Homo sapiens BMP1, Bone morphogenetic protein 1

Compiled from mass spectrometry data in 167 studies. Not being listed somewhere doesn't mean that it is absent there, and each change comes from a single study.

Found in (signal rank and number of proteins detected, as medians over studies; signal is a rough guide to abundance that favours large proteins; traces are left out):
midbrain organoids [rank 260 of 6300 (1 study)]
iPSC-derived cardioids [rank 350 of 4600 (1 study)]
pleura [rank 620 of 5500 (1 study)]
medulla-derived Silk-Ovarioids [rank 320 of 580 (1 study)]
cortex-derived Silk-Ovarioids [rank 320 of 580 (1 study)]
liver spheroids [rank 1000 of 5900 (1 study)]
inner annulus fibrosus [rank 500 of 970 (1 study)]
amniotic fluid [rank 760 of 1700 (2 studies, 520 to 1000)]
NP/inner annulus fibrosus [rank 580 of 990 (1 study)]
astrocytes (Homo sapiens with Severe acute respiratory syndrome coronavirus 2) [rank 1500 of 5600 (1 study)]
HFFF2 cells [rank 1700 of 6700 (1 study)]
DKFZ-BT66 cells [rank 1600 of 5700 (1 study)]
sonicate fluid [rank 1100 of 2700 (1 study)]
N/TERT-1 keratinocytes [rank 1700 of 6900 (1 study)]
blood plasma [rank 680 of 1000 (2 studies, 510 to 850)]
astrocytes (Homo sapiens with Human immunodeficiency virus 1 with Severe acute respiratory syndrome coronavirus 2) [rank 1600 of 5600 (1 study)]
cerebrospinal fluid [rank 880 of 1600 (3 studies, 800 to 1100)]
astrocytes [rank 1700 of 5600 (1 study)]
placenta barrier model [rank 1900 of 7000 (1 study)]
iPSC-derived astrocytes (Homo sapiens with JC polyomavirus) [rank 2100 of 7600 (1 study)]
renal proximal tubular epithelial cells [rank 2100 of 7500 (1 study)]
lentoid bodies [rank 2300 of 8700 (1 study)]
cardiac organoids [rank 1800 of 5000 (2 studies, 1700 to 1800)]
urothelial cells [rank 2200 of 7500 (1 study)]
urothelial cells (Homo sapiens with BK polyomavirus) [rank 2400 of 7500 (1 study)]
iPSC-derived astrocytes [rank 2200 of 6800 (4 studies, 800 to 4200)]
iPSC-derived midbrain progenitor cells [rank 2300 of 6700 (1 study)]
fibroblasts (Homo sapiens with Murine respirovirus) [rank 2400 of 7300 (1 study)]
renal proximal tubular epithelial cells (Homo sapiens with BK polyomavirus) [rank 2400 of 7500 (1 study)]
ARPE-19 cells [rank 2600 of 8300 (1 study)]
IMR-90 cells [rank 2600 of 7500 (1 study)]
induced neurons [rank 2700 of 7800 (2 studies, 2600 to 2800)]
choroid plexus organoids [rank 2500 of 6300 (1 study)]
HFFF2 cells (Homo sapiens with Human betaherpesvirus 5) [rank 2600 of 6800 (1 study)]
mesangial cells [rank 2700 of 6800 (1 study)]
fibroblasts [rank 2900 of 7000 (2 studies, 2400 to 3300)]
proximal tubular epithelial cells [rank 2800 of 6400 (1 study)]
cardiac microtissue [rank 2100 of 3300 (1 study)]
kidney tubular epithelial cells [rank 3500 of 9200 (1 study)]
craniopharyngioma [rank 2700 of 5300 (1 study)]
cerebral organoids [rank 3400 of 7800 (1 study)]
iPSC-derived cardiac cells [rank 3200 of 6800 (1 study)]
cultured adipocytes [rank 3200 of 6000 (1 study)]
metastatic pancreatic ductal adenocarcinoma tumor [rank 3500 of 7000 (1 study)]
iPSC-derived endothelial cells [rank 3600 of 6700 (1 study)]
A-498 cells [rank 3800 of 7400 (1 study)]
DKFZ-BT40 cells [rank 3400 of 5600 (1 study)]
liver endothelial cells [rank 4100 of 8400 (1 study)]
fibroblasts (Homo sapiens with Human betaherpesvirus 5) [rank 3700 of 6900 (1 study)]
dermal microvascular endothelial cells [rank 3600 of 6500 (1 study)]
MAST109 cells [rank 4200 of 8700 (1 study)]
stem cell-derived islets [rank 3100 of 4700 (1 study)]
sperm [rank 3200 of 5000 (3 studies, 2400 to 4800)]
iPSC-derived neural cells [rank 4200 of 8300 (1 study)]
Mast97 cells [rank 4400 of 8700 (1 study)]
osteoblasts [rank 4000 of 7100 (1 study)]
organotypic epidermis [rank 3900 of 6700 (1 study)]
valve interstitial cells [rank 4200 of 7600 (1 study)]
iPSC-derived cardiomyocytes [rank 3900 of 6500 (3 studies, 2600 to 6600)]
bone marrow mesenchymal stem cells [rank 4100 of 7100 (1 study)]
MRC-5 cells (Homo sapiens with Simian adenovirus Y25 with Severe acute respiratory syndrome coronavirus 2) [rank 3800 of 5900 (1 study)]
MDA-MB-231 cells [rank 4400 of 7900 (2 studies, 3800 to 5000)]
Merkel cell carcinoma xenograft tumor (Homo sapiens with Mus musculus) [rank 5200 of 11000 (1 study)]
MRC-5 cells [rank 3900 of 5900 (1 study)]
HUVEC [rank 4200 of 6400 (2 studies, 2600 to 5700)]
retinal pigment epithelium [rank 4400 of 7100 (1 study)]
HFFF-TERT fibroblasts (Homo sapiens with Human betaherpesvirus 5) [rank 4600 of 7800 (1 study)]
U2OS cells [rank 4500 of 7400 (1 study)]
thoracic aorta [rank 4400 of 6800 (1 study)]
NCI-H929 cells [rank 5000 of 8500 (1 study)]
THP-1 macrophages [rank 4600 of 7100 (1 study)]
pericytes (Homo sapiens with Severe acute respiratory syndrome coronavirus 2) [rank 4500 of 6500 (1 study)]
blood outgrowth endothelial cells [rank 5100 of 8300 (1 study)]
pericytes (Homo sapiens with Human immunodeficiency virus 1 with Severe acute respiratory syndrome coronavirus 2) [rank 4500 of 6500 (1 study)]
JJN-3 cells [rank 5200 of 8400 (1 study)]
A549 cells [rank 5100 of 7800 (2 studies, 3900 to 6200)]
endothelial colony forming cells [rank 5300 of 8300 (1 study)]
HT-29 cells [rank 5200 of 7500 (1 study)]
iPSC-derived dopaminergic neurons [rank 5700 of 8800 (1 study)]
MEL202 R625G-DEG cells [rank 5500 of 7900 (1 study)]
foreskin fibroblasts [rank 6000 of 9000 (1 study)]
NCI-H660 cells [rank 6200 of 9500 (1 study)]
head and neck squamous cell carcinoma tumor [rank 6100 of 9200 (1 study)]
cardiac endothelial cells [rank 5900 of 8400 (1 study)]
HT-1080 cells [rank 6100 of 8900 (1 study)]
HCT116 cells [rank 7400 of 11000 (1 study)]

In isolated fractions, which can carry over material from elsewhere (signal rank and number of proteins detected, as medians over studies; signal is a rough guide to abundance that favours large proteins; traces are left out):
RL95-2 cells, extracellular vesicles [rank 12 of 1400 (1 study)]
iPSC-derived astrocytes, culture medium [rank 23 of 3100 (1 study)]
HBEC34-KT cells, culture medium [rank 68 of 5000 (1 study)]
U251 cells, culture medium [rank 15 of 200 (1 study)]
RPE-1 cells, culture medium [rank 62 of 410 (1 study)]
keratinocytes, culture medium [rank 130 of 1600 (1 study)]
pancreatic stellate cells, culture medium [rank 110 of 1100 (1 study)]
bone marrow mesenchymal stromal cells, culture medium [rank 150 of 1900 (1 study)]
UM-UC-3 cells, extracellular matrix [rank 86 of 650 (1 study)]
cancer-associated fibroblasts, culture medium [rank 230 of 4100 (1 study)]
A549 cells, culture medium [rank 210 of 2900 (2 studies, 79 to 340)]
HCC4006 cells, culture medium [rank 120 of 850 (1 study)]
BxPC-3 cells, culture medium [rank 210 of 2600 (1 study)]
stem cells from human exfoliated deciduous teeth, culture medium [rank 190 of 2100 (1 study)]
colorectal cancer organoids, culture medium [rank 260 of 3700 (1 study)]
amniotic epithelial cells, culture medium [rank 130 of 890 (1 study)]
bone marrow mesenchymal stem cells, culture medium [rank 150 of 870 (1 study)]
adipocytes, culture medium [rank 200 of 1600 (1 study)]
fibroblasts, culture medium [rank 200 of 1300 (1 study)]
H1975 cells, culture medium [rank 140 of 640 (1 study)]
adipose-derived mesenchymal stromal cells, culture medium [rank 180 of 880 (3 studies, 160 to 440)]
HaCaT cells, culture medium [rank 200 of 1100 (3 studies, 190 to 230)]
mesenchymal stem cells, culture medium [rank 190 of 950 (1 study)]
HCC4011 cells, culture medium [rank 180 of 850 (1 study)]
RPE-1 cells, cell-derived extracellular matrix [rank 220 of 1200 (1 study)]
pancreatic cancer cell lines, culture medium [rank 410 of 4100 (1 study)]
ASC52telo cells, extracellular vesicles [rank 390 of 3700 (1 study)]
endometrial stromal cells, culture medium [rank 180 of 620 (1 study)]
dental pulp stem cells, culture medium [rank 340 of 2300 (1 study)]
lung cancer cell lines, culture medium [rank 500 of 4100 (1 study)]
colorectal cancer cell lines, culture medium [rank 500 of 4100 (1 study)]
myotubes, culture medium [rank 400 of 2500 (1 study)]
amniotic mesenchymal stem cells, culture medium [rank 250 of 970 (1 study)]
breast fibroblasts, extracellular vesicles [rank 280 of 1100 (1 study)]
H2228 cells, culture medium [rank 300 of 1300 (1 study)]
H3255 cells, culture medium [rank 240 of 840 (1 study)]
HEK293T cells, extracellular vesicles [rank 540 of 4200 (1 study)]
T24 cells, extracellular matrix [rank 260 of 880 (1 study)]
blood serum, depleted of abundant proteins [rank 290 of 1100 (1 study)]
iPSC-derived cardiomyocytes, culture medium [rank 360 of 1500 (1 study)]
glioblastoma cells, culture medium [rank 450 of 2400 (1 study)]
mesenchymal stromal cells, extracellular vesicles [rank 450 of 2200 (1 study)]
HEK293T cells, culture medium [rank 400 of 1600 (1 study)]
WI-26 fibroblasts, culture medium [rank 450 of 2000 (1 study)]
MDA-MB-231 cells, culture medium [rank 540 of 2500 (2 studies, 480 to 610)]
nasal epithelial cells, mucus [rank 690 of 4000 (1 study)]
HEK293 cells, culture medium [rank 560 of 2500 (1 study)]
HCT116 cells, culture medium [rank 570 of 2500 (1 study)]
bronchial epithelial cells, mucus [rank 770 of 4000 (1 study)]
HS-5 cells, culture medium [rank 560 of 1900 (1 study)]
iPSC-derived astrocytes, extracellular vesicles [rank 680 of 2700 (1 study)]
vascular smooth muscle cells, extracellular vesicles [rank 890 of 3900 (1 study)]
LS1034 cells, culture medium [rank 1100 of 5700 (1 study)]
iPSC-derived astrocytes, extracellular vesicles (Homo sapiens with JC polyomavirus) [rank 890 of 3600 (1 study)]
pancreatic ductal adenocarcinoma cells, secretome [rank 840 of 3100 (1 study)]
iPSC-derived cardiac fibroblast matrix, decellularized extracellular matrix [rank 1200 of 5700 (1 study)]
engineered vascular tissue, ECM-enriched extract (guanidine) [rank 1600 of 7800 (1 study)]
SW480 cells, culture medium [rank 1500 of 5100 (1 study)]

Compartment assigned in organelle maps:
nucleus (UniProt gives Golgi and secreted) [NCI-H1568 cells]

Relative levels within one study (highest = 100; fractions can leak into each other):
BT-549 cells 100, HCC1187 cells 70, HCC1937 cells 68, HCC1569 cells 56, down to LCC2 cells 25
MDA-MB-157 cells 100, SUM149PT cells 74, BT-20 cells 57, HCC1143 cells 55, down to T47D cells 32
BT-549 cells 100, HCC2157 cells 69, MDA-MB-468 cells 59, MDA-MB-231 cells 56, down to HCC1599 cells 30
ALL-SIL cells 100, TALL-104 cells 76, ALL-PO cells 66, CCRF-HSB-2 cells 60, down to COG-LL-356h cells 13
cancer-associated fibroblasts culture medium 100, pancreatic cancer cell lines culture medium 67, lung cancer cell lines culture medium 53, colorectal cancer cell lines culture medium 52
NCI-H1975 cells culture medium 100, NCI-H1437 cells culture medium 40, NCI-H23 cells culture medium 3
fractions of MDA-MB-231 cells: small extracellular vesicles 100, large extracellular vesicles 33, motile vesicles 29, blebbisomes 7

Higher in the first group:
bleomycin (60 ug/mL, 72 h) vs DMSO control — human A549 lung adenocarcinoma cells — 2.2x (n=5)
osteogenic induction for 14 days vs growth medium (day 0), mock control cells — human ASC/TERT1 adipose-derived mesenchymal stem cells carrying an empty vector — 3.8x (n=3)
osteogenic induction for 14 days vs growth medium (day 0), control shRNA cells — human ASC/TERT1 adipose-derived mesenchymal stem cells carrying a control shRNA vector — 2.3x (n=3)
third trimester vs first trimester, unassisted conception — blood plasma of women with a live birth after infertility — 16x (n=4)
active MSC-EV preparations vs platelet lysate EV control — extracellular vesicles from conditioned medium of human bone marrow mesenchymal stromal cells vs extracellular vesicles prepared from unconditioned platelet lysate-supplemented culture medium — 2.7x (n=3)
day 25 vs day 0 of differentiation — human cerebral organoids derived from stem cells — 1.5x (n=4)
day 43 vs day 0 of differentiation — human cerebral organoids derived from stem cells — 1.4x (n=4)
day 70 vs day 0 of differentiation — human cerebral organoids derived from stem cells — 1.6x (n=4)
day 120 vs day 0 of differentiation — human cerebral organoids derived from stem cells — 2x (n=4)
L37AY40A mutant anastellin (30 µM, 24 h) vs untreated — conditioned basal media from primary human coronary artery smooth muscle cells — 2.7x (n=3)
FBL knockdown vs scrambled control, 96 h — cultured human cells — 1.5x (n=3)
embryoid body differentiation vs undifferentiated stem cells — embryoid bodies differentiated from human HS980 embryonic stem cells vs human HS980 embryonic stem cells — 1.5x (n=3)
differentiated glioma cells vs glioma stem-like cells — conditioned medium of patient-derived human glioblastoma cell lines MGG4, MGG6 and MGG8 — 43x (n=3)
PNPLA3-I148M vs wild-type PNPLA3 — human Hep3B hepatoma cells with endogenous PNPLA3 (HiBiT-tagged) — 1.5x (n=8)
Torin2 (24 h) vs DMSO — human HMC3 microglial cells — 7.2x (n=3)
PHD2 and GSTP1 double knockout vs control — human HT29 colorectal cancer cells — 1.5x (n=3)
10 mM FAC with copper vs untreated — human Huh7 hepatoma cells — 1.7x (n=4)
serum starvation (0.01% FBS, 1 day) vs complete medium — proliferative early-passage human IMR90 lung fibroblasts — 1.6x (n=3)
Ngn2-induced neurons (18 days) vs hiPSCs — human hiPSC-derived Ngn2-induced neurons vs human hiPSCs — 34x (n=2)
day 1 vs day 0 of neuronal differentiation — H9 human embryonic stem cells differentiating into induced neurons by NGN2 induction — 1.7x (n=2)
day 2 vs day 0 of neuronal differentiation — H9 human embryonic stem cells differentiating into induced neurons by NGN2 induction — 3.9x (n=2)
day 4 vs day 0 of neuronal differentiation — H9 human embryonic stem cells differentiating into induced neurons by NGN2 induction — 8.1x (n=2)
day 6 vs day 0 of neuronal differentiation — H9 human embryonic stem cells differentiating into induced neurons by NGN2 induction — 11x (n=2); this study has 3 more such comparisons
day 7 of neuronal induction vs undifferentiated iPSCs — human iPSC-derived cells carrying doxycycline-inducible NGN2, cultured feeder-free — quantified only in Day 7 neurons (n=3)
day 14 of neuronal induction vs undifferentiated iPSCs — human iPSC-derived cells carrying doxycycline-inducible NGN2, cultured feeder-free — quantified only in Day 14 neurons (n=3)
pro-fibrotic conditions (no bFGF, higher seeding density) vs control (bFGF) — decellularized extracellular matrix deposited by iPSC-derived cardiac fibroblasts — 3.5x (n=3)
day 17 of differentiation vs day 0 — human induced pluripotent stem cells differentiated into keratinocytes in culture — quantified only in Day 17 (n=5)
imatinib-resistant ImR vs parental K562, both drug-free — human K562 chronic myeloid leukemia cells and their imatinib-resistant derivative ImR — 2.1x (n=4)
TGF-β1 (48 h) vs untreated — culture medium of human kidney PDGFRβ+ mesenchymal cells — 1.5x (n=3)
TGF-β1 (72 h) vs untreated — culture medium of human kidney PDGFRβ+ mesenchymal cells — 1.4x (n=3)
differentiation day 4 (96 h) vs proliferating myoblasts (day -1) — immortalized human KM155C25 skeletal muscle satellite cells — 1.4x (n=3)
TGFb vs serum-free medium alone — human LX2 hepatic stellate cells — 4.9x (n=3)
palbociclib (7 days) vs DMSO, in serum-containing medium — human MDA-MB-231 breast cancer cells — 2x (n=2)
palbociclib (7 days) vs DMSO, serum-free medium for the last 24 h — human MDA-MB-231 breast cancer cells — 1.6x (n=3)
palbociclib (7 days) vs DMSO — serum-free culture medium of human MDA-MB-231 breast cancer cells — 1.4x (n=3)
TGFb1 (20 ng/ml, 5 h) vs untreated, both with control siRNA — conditioned medium of immortalized Duchenne muscular dystrophy human myotubes — 2.8x (n=3)
TGFb1 (20 ng/ml, 5 h) vs untreated, both with SETDB1 knockdown — conditioned medium of immortalized Duchenne muscular dystrophy human myotubes — 2.2x (n=3)
IL-1β priming vs unprimed — conditioned medium of placenta-derived mesenchymal stromal cells from human donors — 2.3x (n=3)
day 3 vs day 0 of neuronal induction, 2D culture — human ReNcell neural stem cells differentiated into neurons — 1.9x (n=2)
day 8 vs day 0 of neuronal induction, 2D culture — human ReNcell neural stem cells differentiated into neurons — 2.1x (n=2)
day 18 vs day 0 of neuronal induction, 2D culture — human ReNcell neural stem cells differentiated into neurons — 2.2x (n=2)
day 3 vs day 0 of neuronal induction, 3D culture — human ReNcell neural stem cells differentiated into neurons — 2.1x (n=2); this study has 2 more such comparisons
differentiated vs undifferentiated, wild type — human SH-SY5Y neuroblastoma cells — quantified only in Diff WT (n=3)
tRNALeu(TAA) transfection vs no tRNA, both with 100 nM camptothecin — human TOV-112D ovarian cancer cells treated with transfection reagent — 1.5x (n=3)
TBXT-inhibiting DARPin D4 vs control DARPin E3_5, both with non-targeting sgRNA — human UM-Chor1 chordoma cells expressing Cas9 — quantified only in TBXT inhibition (n=3)

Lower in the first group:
about 31-33 weeks vs about 20 weeks of gestation — albumin-depleted amniotic fluid from pregnant women — 1.6x (n=7)
term vs second trimester gestation — extracellular vesicles isolated from human amniotic fluid — 3.7x (n=6)
leader vs follower subpopulation — conditioned medium of human H1299 leader subpopulation cells vs conditioned medium of human H1299 follower subpopulation cells — 11x (n=4)
5 µM tebufenpyrad (24 h) vs DMSO solvent control — culture medium of differentiated human HepaRG cells — 4.1x (n=3)
10 µM tebufenpyrad (24 h) vs DMSO solvent control — culture medium of differentiated human HepaRG cells — 9x (n=3)
10 µM tebufenpyrad vs DMSO solvent control, 24 h — culture medium of differentiated human HepaRG cells — 2.3x (n=3)
vaccinia virus 12 h vs 18 h mock — human HFFF-TERT fibroblasts — 1.4x (n=3)
vaccinia virus 18 h vs 18 h mock — human HFFF-TERT fibroblasts — 1.4x (n=3)
iPSC 201B7 vs parental dermal fibroblasts — human induced pluripotent stem cells 201B7 vs human dermal fibroblasts HDF1388 in culture — quantified only in Fibroblasts (n=3)
doxycycline-induced expanded PABPN1 (Ala16) vs vehicle — soluble nuclear fraction of human MB135 myoblasts with inducible PABPN1 Ala16 — 11x (n=3)
doxycycline-induced expanded PABPN1 (Ala16) vs vehicle — insoluble fraction of human MB135 myoblasts with inducible PABPN1 Ala16 — 5.9x (n=3)
IFN-γ (48 h) vs no IFN-γ, both with negative control siRNA — human NCI-H1944 lung adenocarcinoma cells — 1.6x (n=3)
IFN-γ (24 h) vs no IFN-γ, both with PTP4A1 siRNA — human NCI-H1944 lung adenocarcinoma cells — 1.6x (n=3)
IFN-γ (48 h) vs no IFN-γ, both with PTP4A1 siRNA — human NCI-H1944 lung adenocarcinoma cells — 1.6x (n=3)
12 h after enzymatic dissociation vs undissociated monolayer — human induced pluripotent stem cell-derived retinal pigment epithelium monolayers — 1.4x (n=3)
enlarged cells vs contact-inhibited cells, both in palbociclib for 6 days — human RPE1 cells arrested in G1 with palbociclib — 1.9x (n=3)
MVA infection (12 h) vs mock-infected (12 h) — PMA-differentiated human THP-1 macrophages — 1.4x (n=2)

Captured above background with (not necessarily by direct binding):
biotinylated glycoproteins vs non-biotinylated background, parental cells — culture medium of human 293T cells — 18x (n=4)
biotinylated glycoproteins vs non-biotinylated background, TECPR2 mutant cells — culture medium of human 293T cells — 12x (n=4)

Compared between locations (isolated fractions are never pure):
immune-enriched vs tumor-enriched cellular neighborhood — archival FFPE triple-negative breast cancer tissue, laser-microdissected cellular neighborhoods — 3.8x higher (n=4)
CAF secretome vs colorectal cancer cell secretome — Homo sapiens culture medium — 1.6x higher (n=9)
MoVes vs small EVs — extracellular vesicles from human MDA-MB-231 breast cancer cells — 3.3x lower (n=3)
extracellular vesicle fraction vs soluble factor fraction — serum-free conditioned medium of human MRC5 lung fibroblasts — 3.2x lower (n=5)